## Gchfr (GTP cyclohydrolase 1 feedback regulatory protein), Mus musculus

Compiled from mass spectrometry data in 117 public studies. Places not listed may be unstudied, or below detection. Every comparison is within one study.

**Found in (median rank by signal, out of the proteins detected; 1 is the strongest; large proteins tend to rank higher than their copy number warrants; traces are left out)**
- glomerulus — #860 of 7400 (2 studies, 85 to 1600)
- liver — #870 of 4600 (86 studies, middle half 560 to 1400)
- gonadal adipose tissue — #1100 of 6400 (1 study)
- C2C12 myoblasts — #680 of 1700 (1 study)
- primary hepatocytes — #1300 of 4900 (2 studies, 800 to 1800)
- subcutaneous white adipose tissue — #1600 of 6100 (1 study)
- kidney glomerulus — #2100 of 8800 (1 study)
- hepatocytes — #2200 of 5300 (4 studies, 430 to 3900)
- C2C12 myotubes — #2000 of 3800 (3 studies, 940 to 4700)
- kidney — #2700 of 6600 (8 studies, middle half 2400 to 3400)
- C2C12 cells — #3300 of 7200 (1 study)
- fibroblasts — #2900 of 4800 (1 study)
- jejunum — #3800 of 7600 (2 studies, 2100 to 5500)
- bEnd.3 cells — #3200 of 5300 (2 studies, 3100 to 3400)
- primary myoblasts — #4000 of 6000 (1 study)
- glomeruli — #6300 of 9700 (1 study)

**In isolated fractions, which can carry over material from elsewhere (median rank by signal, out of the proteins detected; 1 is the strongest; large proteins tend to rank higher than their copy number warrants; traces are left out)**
- liver, cytoplasm — #660 of 6600 (1 study)
- liver, membranes — #840 of 3500 (1 study)
- primary hepatocytes, culture medium — #840 of 2900 (1 study)

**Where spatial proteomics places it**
- cytoplasm — liver

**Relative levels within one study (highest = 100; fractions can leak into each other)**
- liver 100, kidney 14, brain 8
- liver 100, gonadal adipose tissue 33, subcutaneous white adipose tissue 19, kidney 13, down to heart 4

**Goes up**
- mTOR inhibitor (5 days) vs normal E4.5 — single pre-implantation mouse embryos — 6.6x (n=4)
- Lrrc58 siRNA A vs scramble siRNA — primary hepatocytes isolated from mouse liver, cultured — 1.3x (n=5)
- 30% caloric restriction vs ad libitum feeding, both with vehicle — kidney of adult male C57Bl6 mice — 1.7x (n=5)
- 4 weeks vs 1 week of age — kidney of C57BL/6J mice — 3.4x (n=10)
- p62 T352A knock-in vs p62 wild type, both with hepatocyte Atg7 knockout — cytoplasmic fraction of livers from 3-month-old C57BL/6 mice — 1.9x
- HCC recurrence vs no recurrence — distant normal liver tissue of mice with hepatocellular carcinoma — 1.6x (n=7)

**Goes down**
- GATA-2 -77 enhancer mutant vs wild type — FACS-sorted blood progenitor cells from mice — 8.4x (n=3)
- sepsis-associated acute kidney injury vs sepsis without kidney injury, both 24 h after LPS — kidney of adult male C57BL/6 mice — 1.5x (n=6)
- DEN-induced tumor vs saline-treated liver — mitochondria isolated from liver of adult C3H/HeJ mice — 3x (n=8)
- DEN-induced tumor vs nontumor tissue of DEN-treated mice — mitochondria isolated from liver of adult C3H/HeJ mice — 2.2x (n=9)
- CDAHFD vs regular chow — liver of mice — 1.7x (n=6)
- advanced NASH (fibrotic) vs normal — liver of mice — 2.2x (n=8)
- liver-specific Lonp1 knockout vs wild type — liver of mice — 5.6x (n=3)
- hepatocyte-specific Atg7 knockout vs control — cytoplasmic fraction of livers from 3-month-old C57BL/6 mice — 1.9x
- valinomycin vs vehicle — mouse NIH-3T3 fibroblasts — quantified only in DMSO control (n=3)
- proximal tubule megalin deletion vs Cre-negative control, before cardiac arrest and CPR — 24 h urine collections from adult LRP2(fl/fl);apoE-Cre mice — 4.6x (n=2)

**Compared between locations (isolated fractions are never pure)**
- kidney vs brain — Mus musculus — 1.8x higher (n=2)
- kidney vs liver, ZT4 — Mus musculus nuclear extract — 2.8x lower (n=3)
- kidney vs liver, ZT7 — Mus musculus nuclear extract — 3.8x lower (n=3)
- kidney vs liver, ZT10 — Mus musculus nuclear extract — quantified only in Liver ZT10 (n=3)
- liver vs brain — Mus musculus — 13x higher (n=2)
- lung vs liver, ZT7 — Mus musculus nuclear extract — quantified only in Liver ZT7 (n=3)
- lung vs liver, ZT10 — Mus musculus nuclear extract — quantified only in Liver ZT10 (n=3)

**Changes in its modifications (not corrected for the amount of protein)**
- Y3 phosphotyrosine (P99025): Fgfr2 lacking exon 18 vs full-length Fgfr2 — mouse NMuMG mammary epithelial cells stably expressing the indicated construct — quantified only in Fgfr2-dE18 (n=3)